Heart metabolites in aged male mice 18 h after LPS versus sham

Aged (24-month-old) male C57BL/6J mice were injected intraperitoneally with 1 mg/kg bacterial lipopolysaccharide (LPS), a dose that impairs heart function in old animals without killing them. Controls received PBS. Hearts were collected 18 hours later, and polar metabolites were measured by targeted HILIC LC-MS/MS in negative ion mode.

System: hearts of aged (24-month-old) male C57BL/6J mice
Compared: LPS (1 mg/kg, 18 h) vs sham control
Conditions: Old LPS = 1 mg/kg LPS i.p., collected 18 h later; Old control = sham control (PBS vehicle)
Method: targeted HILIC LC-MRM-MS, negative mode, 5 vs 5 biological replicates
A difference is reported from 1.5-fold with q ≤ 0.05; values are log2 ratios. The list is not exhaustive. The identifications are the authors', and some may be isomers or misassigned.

Of 76 compounds tested, 11 were higher and 6 lower in “Old LPS” than in “Old control”.

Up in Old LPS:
metabolite,log2_ratio,replicates_agreeing,q
Itaconic acid,+4.4,5/5,1e-05
Allantoin,+2.3,5/5,1e-05
Pseudouridine,+2.2,5/5,0.0003
N-Carbamoyl-beta-alanine,+2.0,5/5,0.02
Indoxyl sulfate,+1.8,5/5,0.02
Suberic acid,+1.4,5/5,0.02
Isobutyrylglycine,+1.3,5/5,0.02
N-Acetylglycine,+1.3,5/5,0.0005
3-Hydroxyisovaleric acid,+1.0,5/5,0.01
2-Hydroxyisobutyric acid or 2-Hydroxybutyric acid,+1.0,5/5,0.02
Uracil,+0.7,5/5,0.009

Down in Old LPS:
metabolite,log2_ratio,replicates_agreeing,q
Cholic acid,-2.3,4/4,0.02
Adenine,-0.9,5/5,0.01
Glucose,-0.9,5/5,0.02
gamma-Aminobutyric acid,-0.9,5/5,0.009
N-Acetylaspartylglutamic acid,-0.8,5/5,0.03
Guanidoacetic acid,-0.7,5/5,0.009

Itaconic acid, made by the LPS-induced enzyme ACOD1 (IRG1) in activated myeloid cells, shows the largest increase. Several nucleotide-breakdown products also rise, including allantoin, the end product of purine oxidation in mice, along with pseudouridine, N-carbamoyl-beta-alanine and uracil. Whole hearts contain blood and infiltrating immune cells, which may contribute to some of these signals, such as the itaconic acid.